Title: Homo sapiens PTK7 (Inactive tyrosine-protein kinase 7) (entries 1 to 235 of 941)

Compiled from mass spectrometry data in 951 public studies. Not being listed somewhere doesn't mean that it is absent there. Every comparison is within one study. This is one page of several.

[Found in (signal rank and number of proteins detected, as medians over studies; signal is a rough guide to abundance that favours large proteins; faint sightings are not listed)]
- HFFF2 cells  no. 120 of 6700 (1 study)
- lentoid bodies  no. 270 of 8700 (1 study)
- mesangial cells  no. 260 of 6800 (1 study)
- iPSC-derived astrocytes (Homo sapiens with JC polyomavirus)  no. 300 of 7600 (1 study)
- N/TERT-1 keratinocytes  no. 310 of 6900 (1 study)
- HBLAK cells  no. 190 of 2400 (1 study)
- choroid plexus organoids  no. 320 of 6300 (1 study)
- 1BR3-hTERT cells  no. 390 of 7400 (1 study)
- COR-L24 cells  no. 420 of 8500 (1 study)
- fibroblasts (Homo sapiens with Murine respirovirus)  no. 430 of 7300 (1 study)
- D283 Med cells  no. 550 of 9600 (1 study)
- HFFF-TERT fibroblasts (Homo sapiens with Human betaherpesvirus 5)  no. 450 of 6200 (1 study)
- astrocytes (Homo sapiens with Human immunodeficiency virus 1 with Severe acute respiratory syndrome coronavirus 2)  no. 430 of 5600 (1 study)
- embryoid bodies  no. 500 of 7200 (1 study)
- HFE145 cells  no. 300 of 2400 (1 study)
- tumor  no. 490 of 6200 (1 study)
- CHLA-266 cells  no. 350 of 2700 (1 study)
- iPSC-derived astrocytes  no. 560 of 6800 (4 studies, 480 to 740)
- proximal tubular epithelial cells  no. 550 of 6400 (1 study)
- colon organoids  no. 510 of 5400 (2 studies, 510 to 520)
- osteosarcoma cells  no. 600 of 7100 (1 study)
- astrocytes (Homo sapiens with Severe acute respiratory syndrome coronavirus 2)  no. 540 of 5600 (1 study)
- astrocytes  no. 460 of 4000 (3 studies, 240 to 2000)
- RD cells (Homo sapiens with Enterovirus A71)  no. 380 of 2600 (1 study)
- KYSE-270 cells  no. 680 of 8300 (1 study)
- PeTa cells  no. 480 of 3700 (1 study)
- stem cell-derived cardiomyocyte aggregates  no. 500 of 4000 (1 study)
- MRC-5 cells  no. 480 of 3500 (3 studies, 460 to 2400)
- HMC3 cells  no. 720 of 8100 (2 studies, 490 to 960)
- neuroepithelial stem cells  no. 490 of 3200 (1 study)
- SaOS-2 cells  no. 650 of 5400 (2 studies, 260 to 1000)
- CHME3 cells  no. 560 of 3800 (1 study)
- fibroblasts  no. 690 of 5700 (6 studies, 440 to 1700)
- MRC-5 cells (Homo sapiens with Simian adenovirus Y25 with Severe acute respiratory syndrome coronavirus 2)  no. 710 of 5900 (1 study)
- RT-112 cells  no. 470 of 2600 (1 study)
- HLE-B3 cells  no. 630 of 4600 (1 study)
- neural stem cells  no. 850 of 8400 (2 studies, 630 to 1100)
- Merkel cell carcinoma xenograft tumor (Homo sapiens with Mus musculus)  no. 960 of 11000 (1 study)
- BT-549 cells  no. 800 of 7000 (3 studies, 720 to 2000)
- PNT1A cells  no. 700 of 5300 (1 study)
- stem cell-derived cerebral organoids  no. 730 of 5600 (1 study)
- HFFF-TERT fibroblasts (Homo sapiens with Vaccinia virus)  no. 820 of 6900 (2 studies, 440 to 1200)
- MKL-1 cells (Homo sapiens with Merkel cell polyomavirus)  no. 620 of 3900 (1 study)
- olfactory neuroepithelial cells  no. 550 of 2900 (1 study)
- myoblasts (Homo sapiens with Zika virus)  no. 580 of 3300 (1 study)
- HPNE cells  no. 720 of 4900 (1 study)
- GP2d cells  no. 810 of 6200 (1 study)
- iPSC-derived neural cells  no. 940 of 8300 (1 study)
- dermal fibroblasts  no. 770 of 5300 (10 studies, middle half 460 to 1200)
- iPSC-derived cardiac cells  no. 880 of 6800 (1 study)
- HFFF-TERT fibroblasts  no. 880 of 6900 (2 studies, 390 to 1400)
- osteoblasts  no. 900 of 7100 (1 study)
- amniotic fluid  no. 460 of 1700 (2 studies, 380 to 540)
- H4 cells  no. 780 of 5100 (1 study)
- ovarian tumor  no. 950 of 7300 (3 studies, 920 to 1800)
- iPSC-derived cardioids  no. 760 of 4600 (1 study)
- KURAMOCHI cells  no. 820 of 5100 (1 study)
- WaGa cells (Homo sapiens with Merkel cell polyomavirus)  no. 740 of 4200 (1 study)
- Hs 578T cells  no. 880 of 5800 (1 study)
- bone marrow mesenchymal stromal cells  no. 810 of 4800 (2 studies, 610 to 1000)
- Tig120 fibroblasts  no. 690 of 3500 (1 study)
- pancreatic stellate cells  no. 780 of 4200 (1 study)
- iPSC-derived midbrain progenitor cells  no. 1000 of 6700 (1 study)
- LX-2 cells  no. 1000 of 7300 (2 studies, 860 to 1200)
- differentiated neurons  no. 700 of 3200 (1 study)
- gingival fibroblasts (Homo sapiens with Human alphaherpesvirus 1)  no. 890 of 5200 (1 study)
- iPSC-derived myoblasts  no. 940 of 5700 (1 study)
- fibroblastic foci  no. 560 of 2000 (2 studies, 200 to 920)
- iPSC-derived neuronal cells  no. 1100 of 7600 (1 study)
- SK-OV-3 cells  no. 840 of 4400 (4 studies, 590 to 1200)
- soleus muscle  no. 960 of 5800 (1 study)
- HFF cells infected with parasites (Toxoplasma gondii with Homo sapiens)  no. 810 of 4000 (1 study)
- ARPE-19 cells  no. 1000 of 6600 (2 studies, 450 to 1600)
- enteroids  no. 1000 of 6300 (1 study)
- embryonic stem cells  no. 1100 of 7100 (6 studies, 800 to 2600)
- skin fibroblasts  no. 810 of 3900 (8 studies, middle half 700 to 1300)
- retinal pigment epithelium  no. 1100 of 7100 (1 study)
- SK-N-SH cells (Homo sapiens with Severe acute respiratory syndrome coronavirus 2)  no. 900 of 4600 (1 study)
- iPSC-derived podocytes  no. 780 of 3400 (1 study)
- glioblastoma cells  no. 1100 of 6800 (4 studies, 900 to 2100)
- medulloblastoma  no. 1200 of 7700 (2 studies, 1100 to 1200)
- cytotrophoblast progenitor cells  no. 730 of 2900 (1 study)
- skin dermal-epidermal junction  no. 410 of 920 (1 study)
- oral squamous cell carcinoma  no. 920 of 4600 (1 study)
- IMR-90 cells  no. 1200 of 7500 (1 study)
- ovary  no. 820 of 3600 (2 studies, 700 to 940)
- medulloblastoma tumor  no. 1300 of 8300 (1 study)
- pancreatic tumor stroma  no. 600 of 1900 (1 study)
- iPSC-derived skeletal muscle cells  no. 470 of 1200 (1 study)
- iPSC-derived cardiomyocytes  no. 1100 of 6000 (7 studies, 500 to 2800)
- MDA-MB-468 cells  no. 1100 of 5600 (5 studies, 720 to 2200)
- SKOV3-IP1 cells  no. 1100 of 6300 (1 study)
- cancer-associated fibroblasts  no. 1200 of 6700 (2 studies, 800 to 1500)
- hESC-derived organoids  no. 1200 of 7200 (1 study)
- Ishikawa cells  no. 1000 of 5400 (2 studies, 650 to 1400)
- UPMM3 cells  no. 810 of 3200 (1 study)
- AC16 cells (Homo sapiens with Severe acute respiratory syndrome coronavirus 2)  no. 940 of 4400 (1 study)
- LPS141 cells  no. 1200 of 6600 (1 study)
- SCC13 cells  no. 940 of 4400 (1 study)
- myoblasts  no. 740 of 2700 (2 studies, 630 to 860)
- induced pluripotent stem cells  no. 1200 of 7300 (18 studies, middle half 970 to 1500)
- BT12 cells  no. 700 of 2400 (1 study)
- foreskin fibroblasts  no. 790 of 3000 (3 studies, 170 to 1200)
- kidney organoids  no. 900 of 3800 (2 studies, 730 to 1100)
- DAOY cells  no. 1100 of 5900 (2 studies, 1000 to 1200)
- lung alveoli  no. 600 of 1700 (1 study)
- cerebral organoids  no. 1100 of 5700 (8 studies, middle half 1000 to 1300)
- amnion  no. 680 of 2100 (1 study)
- midbrain organoids  no. 1200 of 6300 (1 study)
- kidney tubular epithelial cells  no. 1400 of 9200 (1 study)
- NB1 cells  no. 1400 of 8300 (2 studies, 1200 to 1500)
- pancreatic tumor  no. 1100 of 5100 (4 studies, 960 to 1800)
- RD cells  no. 1300 of 7700 (2 studies, 1200 to 1400)
- ERα-CALUX cells  no. 1000 of 4700 (1 study)
- OE33 cells  no. 1100 of 5500 (1 study)
- OV231 cells  no. 1300 of 7200 (1 study)
- giant cell tumor of bone cells  no. 1300 of 7000 (1 study)
- HFFF-TERT fibroblasts (Homo sapiens with human cytomegalovirus)  no. 1200 of 5800 (1 study)
- mature scar  no. 580 of 1400 (1 study)
- SH-SY5Y cells  no. 1300 of 7300 (14 studies, middle half 990 to 1900)
- A673 cells  no. 1200 of 5900 (2 studies, 840 to 1600)
- neuroblastoma cells  no. 970 of 3800 (1 study)
- GAMG cells  no. 1300 of 7000 (2 studies, 790 to 1800)
- OVCAR-3 cells  no. 1500 of 8700 (2 studies, 1200 to 1700)
- HepG2 cells  no. 1200 of 6000 (20 studies, middle half 1200 to 1700)
- ovarian carcinoma  no. 1100 of 4400 (1 study)
- jejunal enteroids  no. 1300 of 6700 (1 study)
- SW480 cells  no. 1300 of 6700 (8 studies, middle half 960 to 3000)
- SK-N-BE(2) cells  no. 1300 of 6600 (2 studies)
- anterior lens capsule  no. 1200 of 5500 (1 study)
- neural progenitor cells  no. 1400 of 7300 (3 studies, 1300 to 1400)
- bile duct  no. 1100 of 4600 (1 study)
- OVSAHO cells  no. 1100 of 5000 (1 study)
- iris  no. 860 of 2800 (1 study)
- coronary artery smooth muscle cells  no. 980 of 3600 (2 studies, 970 to 990)
- SUM159PT cells  no. 1300 of 6000 (4 studies, 570 to 3300)
- GSC456 glioblastoma stem cells  no. 1400 of 7000 (1 study)
- QBI-293 cells  no. 1400 of 7000 (1 study)
- BJ-5ta cells  no. 1300 of 6400 (1 study)
- ovarian clear cell carcinoma cells  no. 1300 of 6100 (1 study)
- HFF-1 cells  no. 1100 of 4700 (4 studies, 620 to 1400)
- placenta barrier model  no. 1400 of 7000 (1 study)
- endometrial stromal cells  no. 610 of 1300 (1 study)
- H9 embryonic stem cells  no. 1200 of 4600 (1 study)
- SK-N-SH cells  no. 990 of 3300 (1 study)
- endometrium  no. 1100 of 4000 (1 study)
- U2OS cells  no. 1400 of 6400 (15 studies, middle half 980 to 2200)
- brainstem organoids  no. 960 of 3000 (1 study)
- HCT-15 cells  no. 1300 of 5900 (2 studies, 1100 to 1600)
- hTERT-BJ-5ta fibroblasts  no. 840 of 2300 (1 study)
- AC16 cells  no. 1400 of 6500 (2 studies, 1200 to 1600)
- HFF-1 cells (Homo sapiens with Human betaherpesvirus 5)  no. 1300 of 5100 (1 study)
- 3D bone model  no. 1000 of 3300 (1 study)
- BT-20 cells  no. 1400 of 6000 (2 studies, 590 to 2200)
- SW48 cells  no. 1000 of 3400 (1 study)
- iPSC-derived cardiomyocyte differentiation culture  no. 1200 of 4400 (1 study)
- MCF10A cells  no. 1500 of 6800 (6 studies, 560 to 2100)
- SK-MEL-28 cells  no. 1900 of 11000 (1 study)
- HCT116 cells  no. 1300 of 5400 (32 studies, middle half 970 to 1500)
- OECM-1 cells  no. 1500 of 6700 (1 study)
- bone marrow mesenchymal progenitor cells  no. 1100 of 3500 (1 study)
- Ewing sarcoma xenograft tumors (Homo sapiens with Mus musculus)  no. 1400 of 5600 (1 study)
- synovial fibroblasts  no. 1400 of 6000 (1 study)
- nasal mucosa  no. 1200 of 4000 (1 study)
- bone marrow mesenchymal stem cells  no. 1200 of 4000 (3 studies, 1100 to 1200)
- NALM-6 cells  no. 1700 of 8100 (1 study)
- UPMM2 cells  no. 1000 of 3000 (1 study)
- breast  no. 1400 of 5900 (3 studies, 1200 to 2200)
- SW620 cells  no. 1500 of 6500 (5 studies, 1000 to 2300)
- 1411H cells  no. 850 of 2100 (1 study)
- DKFZ-BT66 cells  no. 1400 of 5700 (1 study)
- pancreatic stroma  no. 1400 of 5300 (1 study)
- hepatic progenitor cells  no. 1100 of 3400 (1 study)
- HaCaT cells  no. 1600 of 7100 (4 studies, 1200 to 2200)
- urine  no. 850 of 2000 (7 studies, 540 to 1600)
- OVCAR-8 cells  no. 1500 of 6000 (3 studies, 1500 to 3200)
- induced hepatocytes  no. 1500 of 5900 (1 study)
- keratinocytes  no. 1200 of 4200 (4 studies, 450 to 2000)
- SK-N-SH cells (Homo sapiens with Japanese encephalitis virus)  no. 1100 of 3200 (1 study)
- U251 cells  no. 1400 of 5400 (3 studies, 1300 to 1500)
- Flp-In T-REx 293 cells  no. 1800 of 8300 (1 study)
- breast tumor  no. 1200 of 4100 (5 studies, 980 to 1500)
- HBEC3-KT cells  no. 1300 of 4600 (1 study)
- MDA-MB-231-LM2 cells  no. 1500 of 5600 (1 study)
- pluripotent stem cell-derived neurons  no. 1200 of 4100 (1 study)
- NCI-H292 cells  no. 880 of 2000 (1 study)
- BEAS-2B cells  no. 1400 of 5100 (2 studies, 1100 to 1700)
- pleura  no. 1500 of 5500 (1 study)
- dermis  no. 990 of 2500 (2 studies, 920 to 1100)
- RH36 cells  no. 1300 of 4300 (1 study)
- BE(2)-C cells  no. 1500 of 5400 (2 studies, 1200 to 1700)
- NCI-H660 cells  no. 1900 of 9500 (1 study)
- metastatic pancreatic ductal adenocarcinoma tumor  no. 1700 of 7000 (1 study)
- valve interstitial cells  no. 1800 of 7600 (1 study)
- TT cells  no. 1800 of 8100 (1 study)
- A431 cells  no. 1600 of 6200 (2 studies, 1500 to 1700)
- teratoma  no. 1200 of 3400 (1 study)
- T24 cells  no. 1500 of 5700 (3 studies, 1500 to 2100)
- CHP-212 cells  no. 890 of 1900 (1 study)
- Calu-3 cells (Homo sapiens with Severe acute respiratory syndrome coronavirus 2)  no. 1800 of 7400 (3 studies, 1700 to 3300)
- MOLT-4 cells  no. 1500 of 5600 (2 studies, 1300 to 1800)
- A2780 cells  no. 1600 of 6100 (4 studies, 1100 to 2100)
- iPSC-derived endothelial cells  no. 1700 of 6700 (1 study)
- IMR-32 cells  no. 1200 of 3200 (1 study)
- head and neck squamous cell carcinoma tumor  no. 2000 of 9200 (1 study)
- glioma stem cells  no. 1700 of 7000 (3 studies, 560 to 2100)
- bone marrow stromal stem cells  no. 1300 of 3700 (1 study)
- bone marrow stromal cells  no. 1100 of 2800 (2 studies, 1000 to 1200)
- SK-N-SH cells (Homo sapiens with West Nile virus)  no. 1200 of 3200 (1 study)
- HGEK-16 gingival keratinocytes  no. 1200 of 3100 (1 study)
- VL-17A cells  no. 1700 of 6100 (1 study)
- BJ fibroblasts  no. 1100 of 2500 (1 study)
- SU.86.86 cells  no. 1900 of 7900 (1 study)
- gastric tumor stroma  no. 840 of 1500 (1 study)
- A1847 cells  no. 1400 of 4400 (1 study)
- iPSC-derived retinal pigment epithelium  no. 1800 of 7600 (1 study)
- urothelial cells  no. 1800 of 7500 (1 study)
- dermal interstitial fluid  no. 770 of 1300 (1 study)
- gastric cancer cell lines  no. 1900 of 7500 (1 study)
- transplanted colon organoids  no. 1500 of 4700 (1 study)
- hTERT RPE-1 cells  no. 1800 of 7100 (3 studies, 1700 to 2200)
- ALL-SIL cells  no. 1200 of 3300 (1 study)
- ChiPS4 cells  no. 1300 of 3900 (1 study)
- placenta  no. 990 of 2100 (2 studies, 800 to 1200)
- BeWo b30 cells  no. 1400 of 4000 (1 study)
- MO3.13 cells  no. 1100 of 2400 (2 studies)
- HGEK-16 gingival keratinocytes (Homo sapiens with Aggregatibacter aphrophilus with Aggregatibacter actinomycetemcomitans)  no. 1300 of 3300 (1 study)
- SF188 cells  no. 1200 of 2800 (1 study)
- HT-29 cells  no. 2000 of 8300 (4 studies, 1300 to 2400)
- TIG-3 cells  no. 1800 of 6700 (1 study)
- HepAD38 cells  no. 1500 of 4400 (1 study)
- brain organoids (Homo sapiens with Oropouche virus)  no. 1600 of 5200 (1 study)
- SCC-25 cells  no. 1300 of 3300 (1 study)
- WI-38 cells  no. 1100 of 2500 (1 study)
- BT-474 cells  no. 1800 of 6100 (3 studies, 1600 to 2800)